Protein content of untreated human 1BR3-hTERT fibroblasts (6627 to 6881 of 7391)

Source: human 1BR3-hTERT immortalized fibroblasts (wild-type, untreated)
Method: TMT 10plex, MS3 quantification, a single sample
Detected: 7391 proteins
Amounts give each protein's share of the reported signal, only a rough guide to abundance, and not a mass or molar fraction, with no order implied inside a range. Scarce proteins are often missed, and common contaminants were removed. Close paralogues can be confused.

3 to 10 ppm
ABHD13
ACAD10
ACAP3
ACTR6
AGGF1
AGPAT4
ALKBH4
AMACR
AMPD3
ANTKMT
AP3B2
APH1A
APOBEC3G
ARHGAP44
ARID3A
ARL10
ASB6
ATF6B
ATG101
ATP2B2
ATP8B2
ATR
BLOC1S2
BLOC1S6
BLTP1
BORCS8
BRCA2
C1orf159
C1S
CAB39L
CACHD1
CAMKK1
CBX6
CCDC127
CCDC71
CCDC82
CCN4
CCNL1
CD302
CDC42EP5
CDCA5
CDH18
CENPS
CEP76
CEP85
CFAP97
CGNL1
COA1
COQ5
CRIP2
CROCC2
CSF1
CTAGE1
CYTH2
DENND5A
DGKQ
DGKZ
DMAC2L
DNAH1
DNLZ
DSTYK
DTWD2
DYNC2H1
E2F3
EDIL3
EMSY
ETNK1
FABP5
FANCG
FBXL15
FBXL20
FOXL2
FRA10AC1
FUCA2
GFER
GID4
GORASP1
GPAM
GPATCH1
GPN3
GRAMD1A
GRK5
GTPBP8
H3C15
HDHD3
HEPH
HERC5
HLA-G
HSCB
ICAM1
ICMT
IDUA
IL13RA1
ING2
IQCJ-SCHIP1
IRS2
ITFG2
JADE1
JMY
KLF12
KLHL21
KLHL42
KYAT1
LENG9
LETMD1
LHFPL2
LRRC1
LRRC14
LYSMD1
MACROH2A2
MAP4K2
MATN2
MBIP
MDFIC
MEAF6
MEGF8
MEIS1
MFSD6
MLKL
MMAA
MPC2
MRPL42
MT-ND1
MYO1F
NAPRT
NAV2
NBEAL1
NCOA2
NFKBIE
NOTCH1
NR1D1
NSD1
NSUN6
NTNG1
NUDT8
NUFIP1
P4HTM
PAAT
PAN2
PBLD
PDCD1LG2
PDRG1
PDXP
PDZD4
PEX13
PFKFB4
PGK2
PHAF1
PHF1
PHKA2
PIGB
PITPNM1
PLCB1
PLCB4
PLD1
PLEKHF2
PLEKHG3
PMS2
POLR3B
POLR3H
POSTN
POU2F1
PPP1R3D
PPP4R3C
PRKAR1B
PRNP
PROS1
PSMG3
PTP4A1
PXMP2
R3HDM1
RAB3IL1
RAB6D
RABEPK
RAP2A
RAPGEF2
RASSF3
RBM4B
REL
RGS20
RNF126
RNF141
RNF146
RNF216
RNF26
RPP14
RPS6KB2
RPUSD3
RSAD1
RTKN
RUNX1
SAMD8
SAP30
SAT2
SBF2
SDR39U1
SDSL
SELENON
SFT2D2
SGIP1
SHISA2
SIAE
SIRPA
SLC25A15
SLC38A9
SLC7A6
SLC9A1
SMG5
SNRNP48
SNX24
SPPL2B
SRSF12
SYNGR2
TADA2B
TAF2
TBX2
TCTN3
THNSL1
TMEM135
TMEM154
TMEM171
TMEM184B
TMEM200A
TMEM50B
TMLHE
TMT1A
TNFAIP3
TNFAIP8
TNFRSF1A
TPGS1
TPRA1
TREX1
TRIM38
TRIM8
TRMT61B
TTC14
TUBAL3
UBE2E3
UBXN8
UGCG
ULK3
UQCC3
USP40
VRK3
WBP2
WIPF2
WIPI1
ZBTB47
ZFHX3
ZKSCAN1
ZNF280C
ZNF316
ZNF407
ZNF511
ZNF687